**cup-14 (RUN domain-containing protein), Caenorhabditis elegans**

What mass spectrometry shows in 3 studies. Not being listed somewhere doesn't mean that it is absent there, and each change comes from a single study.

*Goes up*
* whole L1 larvae of Caenorhabditis elegans (wild type N2); UV-B (60 mJ/cm2, 6 h) vs mock treatment: 1.6x (n=5)
* 1-day-old adult Caenorhabditis elegans wild-type worms; cisplatin (300 ug/ml, 6 h) vs untreated: 3.4x (n=4)
* 1-day-old adult Caenorhabditis elegans sek-1 mutant worms; cisplatin (300 ug/ml, 6 h) vs untreated, in sek-1 mutants: 1.6x (n=4)

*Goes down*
* insoluble fraction of lysate from non-synchronized hsp-17 deletion Caenorhabditis elegans heated at 37 °C; added Sip1 vs no added chaperone: 1.8x (n=4)